## Mus musculus Rtn4ip1 (NAD(P)H oxidoreductase RTN4IP1, mitochondrial)

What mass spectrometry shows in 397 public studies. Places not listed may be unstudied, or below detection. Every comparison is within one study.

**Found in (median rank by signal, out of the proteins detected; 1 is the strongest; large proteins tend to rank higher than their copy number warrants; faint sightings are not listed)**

• heart infarct border zone	no. 410 of 2900 (1 study)
• left ventricle	no. 570 of 4600 (7 studies, 220 to 820)
• cardiomyocytes	no. 370 of 1600 (4 studies, 300 to 600)
• right ventricle	no. 660 of 4800 (4 studies, 480 to 760)
• skeletal muscle fibers	no. 430 of 1800 (1 study)
• kidney tubules	no. 800 of 6100 (2 studies, 740 to 860)
• heart	no. 600 of 3400 (37 studies, middle half 520 to 740)
• left atrium	no. 760 of 5300 (2 studies, 720 to 790)
• heart left ventricle	no. 520 of 2500 (6 studies, 230 to 1900)
• right atrium	no. 920 of 5500 (2 studies, 910 to 940)
• brown adipose tissue	no. 900 of 4500 (10 studies, middle half 790 to 960)
• soleus muscle	no. 940 of 4500 (6 studies, 470 to 1100)
• kidney	no. 1100 of 4600 (27 studies, middle half 980 to 1400)
• muscle-tendon junction	no. 980 of 3400 (1 study)
• tibialis anterior muscle	no. 770 of 2000 (3 studies, 590 to 1600)
• mini-oocytes	no. 1400 of 6000 (1 study)
• hepatocytes	no. 1300 of 4900 (4 studies, 640 to 2200)
• cortex	no. 1600 of 6700 (1 study)
• dentate gyrus	no. 1400 of 4700 (1 study)
• extensor digitorum longus muscle	no. 1200 of 3400 (2 studies, 1100 to 1300)
• gastrocnemius muscle	no. 1200 of 3400 (5 studies, 1100 to 1400)
• diaphragm	no. 1600 of 6100 (1 study)
• skeletal muscle	no. 1300 of 3500 (14 studies, middle half 1000 to 1500)
• triceps brachii muscle	no. 1000 of 2000 (1 study)
• rectus femoris muscle	no. 1200 of 2700 (1 study)
• quadriceps muscle	no. 1400 of 3100 (3 studies, 1300 to 1500)
• muscle	no. 1400 of 3500 (2 studies, 1000 to 1900)
• liver	no. 1800 of 5000 (80 studies, middle half 1500 to 2200)
• adipose tissue	no. 2100 of 6500 (1 study)
• astrocytes	no. 2200 of 6800 (2 studies, 1400 to 3000)
• colon epithelium (Mus musculus with Citrobacter rodentium)	no. 2200 of 6300 (1 study)
• subcutaneous adipose tissue	no. 2500 of 8700 (1 study)
• gastric epithelial cells	no. 1800 of 4400 (1 study)
• nucleus accumbens	no. 2000 of 5400 (1 study)
• Neuro-2a cells	no. 2500 of 7200 (2 studies, 1500 to 3400)
• colon epithelial cells	no. 2200 of 5800 (4 studies, 1900 to 3300)
• thoracic aorta	no. 2600 of 7900 (1 study)
• small intestine epithelium	no. 2100 of 4900 (1 study)
• aortic root	no. 1500 of 2400 (1 study)
• stomach	no. 2600 of 7400 (2 studies, 2500 to 2700)
• Y1 cells	no. 1800 of 3400 (1 study)
• visceral adipose tissue	no. 2900 of 8700 (1 study)
• jejunum	no. 2700 of 7600 (2 studies, 1900 to 3500)
• IMG microglial cells	no. 2700 of 7700 (2 studies, 2100 to 3300)
• Purkinje cells	no. 1600 of 2600 (1 study)
• hypothalamus	no. 2600 of 6700 (4 studies, 1900 to 3000)
• intestinal epithelial cells	no. 2700 of 7300 (1 study)
• primary hepatocytes	no. 2300 of 4900 (2 studies, 1300 to 3200)
• dorsal root ganglion	no. 2900 of 7900 (3 studies, 2700 to 3200)
• spinal cord	no. 2400 of 5400 (2 studies, 2100 to 2700)
• mixed forebrain culture	no. 1900 of 3300 (1 study)
• pancreatic islets	no. 2800 of 7200 (4 studies, 2500 to 3300)
• glomerulus	no. 2200 of 4200 (3 studies, 1500 to 2800)
• tendon	no. 2000 of 3600 (1 study)
• testis	no. 3000 of 7800 (4 studies, 1600 to 3400)
• cerebellum	no. 2600 of 6000 (7 studies, 2000 to 3100)
• small intestine	no. 2600 of 6000 (2 studies, 2400 to 2800)
• primary myoblasts	no. 2600 of 6000 (1 study)
• neuroblastoma tumor	no. 3100 of 8200 (2 studies, 2600 to 3600)
• full-grown oocytes	no. 2200 of 4200 (1 study)
• cerebral cortex	no. 2900 of 6800 (7 studies, 1400 to 4000)
• MIN6 cells	no. 3200 of 8300 (1 study)
• NSC-34 cells	no. 2800 of 6300 (1 study)
• brain endothelial cells	no. 2600 of 5500 (3 studies, 1500 to 3400)
• forebrain	no. 3100 of 7600 (1 study)
• hippocampus	no. 2600 of 5500 (21 studies, middle half 2400 to 3000)
• brain	no. 2800 of 6000 (21 studies, middle half 2400 to 3200)
• intestine	no. 2600 of 5300 (2 studies, 1400 to 3900)
• mIMCD-3 cells	no. 2600 of 5100 (2 studies, 2100 to 3100)
• striatum	no. 2700 of 5700 (7 studies, 2300 to 4100)
• pancreas	no. 3100 of 7400 (2 studies, 3100 to 3200)
• osteoclasts	no. 2100 of 3400 (1 study)
• cultured hippocampal neurons	no. 2400 of 4400 (1 study)
• gonadal adipose tissue	no. 3000 of 6400 (1 study)
• large intestine	no. 3200 of 7300 (1 study)
• colon	no. 3300 of 7500 (5 studies, 1700 to 4100)
• midbrain	no. 2700 of 5100 (1 study)
• hippocampal neurons	no. 3200 of 7300 (2 studies, 2400 to 4100)
• oocytes	no. 2400 of 3900 (3 studies, 2200 to 3200)
• olfactory bulb	no. 2800 of 5200 (2 studies, 2100 to 3400)
• aorta	no. 2500 of 4200 (2 studies, 2200 to 2800)
• late 2-cell embryo	no. 2800 of 5200 (2 studies, 2400 to 3300)
• subcutaneous white adipose tissue	no. 3100 of 6100 (3 studies, 2900 to 3400)
• round spermatids	no. 3100 of 6100 (2 studies, 2800 to 3400)
• retina	no. 3200 of 6700 (2 studies, 2900 to 3600)
• spermatocytes	no. 3300 of 7000 (1 study)
• bone marrow inflammatory monocytes	no. 3300 of 6700 (1 study)
• thalamus	no. 3800 of 8800 (1 study)
• epididymal white adipose tissue	no. 3200 of 6100 (2 studies, 3000 to 3300)
• prefrontal cortex	no. 3300 of 6200 (1 study)
• late 1-cell embryo	no. 3000 of 5200 (2 studies, 2800 to 3300)
• B16-F10 cells	no. 3700 of 7400 (1 study)
• blastocyst	no. 2800 of 4400 (3 studies, 1900 to 3800)
• MII oocytes	no. 3100 of 5200 (2 studies, 2900 to 3400)
• sciatic nerve	no. 3600 of 7000 (3 studies, 3400 to 4300)
• bone marrow-derived macrophages	no. 3900 of 8000 (2 studies, 2400 to 5300)
• embryonic fibroblasts	no. 4100 of 8900 (2 studies, 2400 to 5800)
• frontal cortex	no. 3200 of 5400 (2 studies, 2900 to 3600)
• gonadal white adipocytes	no. 3900 of 7600 (1 study)
• CD4+ T cells	no. 3800 of 7100 (2 studies, 3600 to 3900)
• spermatogonia	no. 3800 of 7300 (1 study)
• N9 microglia	no. 3600 of 6300 (1 study)
• BV-2 cells	no. 3800 of 7100 (2 studies, 3700 to 4000)
• RAW264.7 cells	no. 3300 of 5300 (3 studies, 3100 to 3900)
• spinal cord stem cell cultures	no. 4000 of 7700 (1 study)
• B cells	no. 3800 of 7000 (2 studies, 3700 to 3900)
• spinal cord macrophages	no. 4200 of 8400 (1 study)
• microglia	no. 3900 of 7400 (3 studies, 3600 to 4000)
• activated B cells	no. 4100 of 7800 (2 studies, 3900 to 4400)
• glomeruli	no. 4700 of 9700 (1 study)
• lung	no. 4000 of 7100 (6 studies, 2000 to 6600)
• immortalized bone marrow-derived macrophages	no. 3800 of 6300 (1 study)
• cortical neurons	no. 4000 of 6900 (3 studies, 3400 to 4400)
• hepatoma cells	no. 4500 of 8600 (1 study)
• ovary	no. 4400 of 7900 (1 study)
• pluripotent stem cells	no. 4200 of 7000 (1 study)
• proximal colon	no. 3900 of 5900 (1 study)
• embryonic stem cells	no. 4300 of 7200 (6 studies, 1600 to 5000)
• cancer-associated fibroblasts	no. 3800 of 5500 (1 study)
• blood progenitor cells	no. 4700 of 8300 (1 study)
• bEnd.3 cells	no. 3800 of 5600 (1 study)
• primary neurons	no. 4900 of 9200 (1 study)
• cortical astrocytes	no. 4200 of 6500 (1 study)
• MH22a cells	no. 4100 of 6300 (1 study)
• Hepa 1-6 cells	no. 4700 of 7800 (1 study)
• distal colon	no. 4100 of 6000 (1 study)
• splenic red pulp macrophages	no. 4300 of 6400 (1 study)
• C2C12 cells	no. 4500 of 7200 (1 study)
• CGR8 cells	no. 4200 of 6000 (1 study)
• CD8+ T cells	no. 4500 of 7000 (6 studies, 3600 to 4800)
• podocytes	no. 4700 of 7400 (1 study)
• spleen	no. 5200 of 8600 (3 studies, 4100 to 5300)
• paw skin	no. 4800 of 6900 (2 studies, 4500 to 5000)
• kidney glomerulus	no. 5800 of 8800 (1 study)

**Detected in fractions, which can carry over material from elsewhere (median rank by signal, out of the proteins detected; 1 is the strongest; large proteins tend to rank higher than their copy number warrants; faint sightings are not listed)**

• heart left ventricle, soluble fraction	no. 300 of 3800 (1 study)
• heart, mitochondria	no. 230 of 1300 (9 studies, middle half 220 to 280)
• heart, membranes	no. 450 of 3800 (2 studies, 360 to 530)
• skeletal muscle, mitochondria	no. 250 of 1000 (1 study)
• brown adipose tissue, mitochondria	no. 570 of 4300 (1 study)
• kidney, mitochondria	no. 350 of 1600 (1 study)
• liver, mitochondria	no. 420 of 2200 (2 studies, 220 to 610)
• kidney tubular epithelial cells, mitochondria	no. 360 of 1400 (1 study)
• liver, cytoplasm	no. 830 of 6600 (1 study)
• liver, membranes	no. 570 of 2400 (1 study)
• heart, decellularized extracellular matrix	no. 790 of 2600 (1 study)
• gastrocnemius muscle, soluble fraction	no. 1000 of 4300 (1 study)
• mesothelial cells, membranes	no. 980 of 3700 (1 study)
• cerebral cortex, synaptoneurosomes	no. 2100 of 8600 (1 study)
• hippocampus, synaptosomes	no. 2400 of 8100 (1 study)
• brain microvessels, microvascular fragments	no. 2700 of 9100 (1 study)
• bone marrow, membranes	no. 2700 of 8900 (1 study)

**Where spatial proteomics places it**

• mitochondrion	cortical neurons, liver, E14TG2a cells

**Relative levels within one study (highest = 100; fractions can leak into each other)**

• heart mitochondria 100, kidney mitochondria 54, brown adipose tissue mitochondria 51, liver mitochondria 36
• right ventricle 100, left ventricle 83, left atrium 43, right atrium 33
• kidney 100, liver 66, brain 43
• kidney 100, lung 6, spleen 1
• skeletal muscle 100, muscle-tendon junction 85, tendon 26
• BV-2 cells 100, cultured microglia 32, microglia 14
• kidney 100, liver 65, brain 45
• heart 100, kidney 43, skeletal muscle 25, liver 18, down to bone marrow 5
• dorsal spinal cord 100, dorsal root ganglion 62, sciatic nerve 35, paw skin 23
• fractions of 4T1 cells: motile vesicles 100, blebbisomes 55, 2800 g pellet 8, large extracellular vesicles 4

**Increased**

• CD19+ B cells sorted from lymph nodes of adult C57BL/6 mice | LPS and IL-4 (24 h) vs naive | 2.1-fold (n=3)
• splenic CD23+ B cells from mice, purified and stimulated in vitro | TLR9 ligand added vs none, in Rock1 knockout B cells stimulated with anti-IgM and anti-CD40 | 1.4-fold (n=4)
• mouse Ba/F3 cells expressing FLT3-ITD with the insertion in the juxtamembrane domain | quizartinib (24 h) vs untreated | 1.6-fold (n=4)
• brain of C57BL/6J mice | 4 weeks vs 1 week of age | 2.3-fold (n=9)
• primary CD4+ T cells from mice transduced with an empty vector | CD3/CD28 activation for 48 h vs non-stimulated, empty vector | 1.6-fold (n=4)
• in vitro activated cytotoxic T lymphocytes from mouse, maintained in IL-2 | cycloheximide vs none, during 4.5 h anti-CD3 restimulation, Usp30 knockout | 2.7-fold (n=4)
• mouse embryonic fibroblasts and early iPSC colonies during reprogramming with Yamanaka factors | CYLD-deficient vs wild-type, day 4 of reprogramming | 1.5-fold (n=3)
• mouse EPP2 pancreatic cancer cells with doxycycline-induced Cas9 | 50 nM rapamycin (40 h) vs DMSO in Elp3 knockout cells | 1.7-fold (n=5)
• kidney of C57BL/6J mice | 4 weeks vs 1 week of age | 3.9-fold (n=10)
• liver tissue of adult male C57BL/6N mice on a chow diet | IMT vs vehicle, both on a chow diet | 1.5-fold (n=3)
• liver of C57BL/6J mice | 4 weeks vs 1 week of age | 1.7-fold (n=10)
• cytoplasmic fraction of livers from 3-month-old C57BL/6 mice | p62 T352A knock-in vs p62 wild type, both with hepatocyte Atg7 knockout | 2.4-fold
• allograft tumors of mouse melanoma cells grown in C57BL/6 mice | Ndufs4 knockout vs non-targeting control | 1.4-fold (n=4)
• oocyte-like cells (mini-oocytes) induced in culture from mouse embryonic stem cells vs fully grown oocytes collected from ovaries of mice | 4F mini-oocytes (day 21) vs in vivo fully grown oocytes | 3.1-fold (n=3)
• oocyte-like cells (mini-oocytes) induced in culture from mouse embryonic stem cells vs fully grown oocytes collected from ovaries of mice | 8F mini-oocytes (day 21) vs in vivo fully grown oocytes | 2.4-fold (n=3)
• primary hepatocytes isolated from liver of adult male C57BL/6NTac mice and 2D-cultured vs liver of adult male C57BL/6NTac mice | 24 h 2D culture of primary hepatocytes vs whole liver | quantified only in Cultured 24 h (n=8)
• sorted male germ cells from mouse testis | zygotene vs leptotene spermatocytes | 1.8-fold (n=3)
• subcutaneous white adipose tissue of male C57BL/6J mice | cold (5 °C) vs thermoneutral (30 °C), 3 weeks | 3.1-fold (n=5)
• white adipose tissue of mice | 5% protein vs 20% protein diet, both high-carbohydrate, wild type | 2-fold (n=4)

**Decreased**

• primary B cells from mouse lymph nodes | activated vs naive | 1.8-fold (n=3)
• crude mitochondrial fraction from brown adipose tissue of adult mice | cold (6 °C) for 24 h vs thermoneutrality (30 °C) | 2.1-fold (n=3)
• crude mitochondrial fraction from brown adipose tissue of adult mice | cold (6 °C) for 3 days vs thermoneutrality (30 °C) | 2.3-fold (n=3)
• crude mitochondrial fraction from brown adipose tissue of adult mice | cold (6 °C) for 7 days vs thermoneutrality (30 °C) | 2.7-fold (n=3)
• interscapular brown adipose tissue of mice | high-fat diet vs normal chow diet | 1.3-fold (n=4)
• isolated colonic epithelial cells of mice | Citrobacter rodentium infection (14 days) vs uninfected, in epithelial Dhps-deleted mice | 3.7-fold (n=3)
• isolated colonic epithelial cells of mice | epithelial Dhps deletion vs floxed control, both infected with Citrobacter rodentium | 3.1-fold (n=3)
• EpCAM+ colonic epithelial cells sorted from distal colon of C57BL/6 mice | wild-type C. rodentium-attached cells (6 dpi) vs uninfected | 1.4-fold (n=3)
• gastrocnemius muscle of adult male mice | muscle-specific Taz knockout vs wild type, both on high-fat control diet | 1.5-fold (n=5)
• ultrapure mitochondria isolated from hearts of 17-week-old mice | Ssbp1 knockout vs control | 1.3-fold (n=5)
• heart tissue of mice | heterozygous Chchd10 mutant knock-in vs wild type | 2.2-fold (n=4)
• Percoll-purified mitochondria from hearts of mice | Mterf4 knockout vs control | 1.7-fold (n=4)
• Percoll-purified mitochondria from hearts of mice | Lrpprc knockout vs control | 1.9-fold (n=3)
• Percoll-purified mitochondria from hearts of mice | Lrpprc knockout vs control at 7 weeks of age | 1.9-fold (n=4)
• hearts of mice | AAV wild-type Rbm20 vs PBS, in wild-type mice | 1.4-fold (n=4)
• hearts of mice | Rbm20-R636Q homozygous (DCM) vs wild type, both given PBS | 1.5-fold (n=4)
• NP-40 soluble fraction of left ventricles of 14-17 week old mice | Rbm20 P635L knock-in vs wild type | 1.5-fold (n=6)
• NP-40 soluble fraction of left ventricles of 14-17 week old mice | Rbm20 R636Q knock-in vs wild type | 1.9-fold (n=6)
• immortalized adult-derived mouse microglial (IMG) cells | LPS (24 h) vs untreated, in wild type cells | 1.6-fold (n=3)
• inguinal white adipose tissue of adult male C57BL/6J mice | high-fat diet-induced obesity vs chow-fed control | 1.7-fold (n=5)
• kidney of adult mice | unilateral ureteral obstruction vs sham operation | 91-fold (n=5)
• liver of BALB/c nude mice | SEKI melanoma xenograft cachexia vs tumour-free controls, females | 1.4-fold (n=2)
• livers of adult female mice after 24 h fasting | hepatocyte Tsc1 knockout with RagA GTP vs wild type | 1.5-fold (n=4)
• cytoplasmic fraction of livers from 3-month-old C57BL/6 mice | hepatocyte-specific Atg7 knockout vs control | 2.1-fold
• oocytes isolated from mouse ovaries | postnatal day 5 vs day 2 | 3-fold (n=6)
• right ventricle of mice | Pkp2 conditional knockout vs control | 1.8-fold (n=5)
• superior mesenteric artery of 14-week-old mice | smooth muscle-specific LRP1 knockout vs wild type | quantified only in wild type (n=4)
• testis of six-week-old male C57 mice | NHWD870 (4 mg/kg, 3 weeks) vs untreated | 1.4-fold (n=3)

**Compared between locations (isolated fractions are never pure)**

• extracellular vesicles from mouse 4T1 breast cancer cells | MoVes vs small EVs | quantified only in MoVes (n=3)
• extracellular vesicles from mouse 4T1 breast cancer cells | MoVes vs large EVs | 21-fold higher (n=3)
• Mus musculus | dorsal spinal cord vs dorsal root ganglia | 1.6-fold higher (n=6)
• Mus musculus mitochondria | heart vs brown adipose tissue | 1.9-fold higher (n=5)
• Mus musculus | kidney vs brain | 2.3-fold higher (n=2)
• Mus musculus | kidney vs brain | 2.2-fold higher (n=2)
• heart tissue of mice | left atrium vs left ventricle | 1.9-fold lower (n=3)
• Mus musculus mitochondria | liver vs heart | 2.8-fold lower (n=5)
• Mus musculus | liver vs brain | 1.6-fold higher (n=2)
• Mus musculus | liver vs brain | 1.4-fold higher (n=2)
• Mus musculus | lung vs kidney | 18-fold lower (n=3)
• Mus musculus nuclear extract | lung vs liver, ZT7 | 3.1-fold lower (n=3)
• heart tissue of mice | right atrium vs right ventricle | 3-fold lower (n=3)
• soleus muscle of mice, dissected into parts | tendon vs central muscle | 3.3-fold lower (n=4)
• soleus muscle of mice, dissected into parts | tendon vs muscle-tendon junction | 3.3-fold lower (n=4)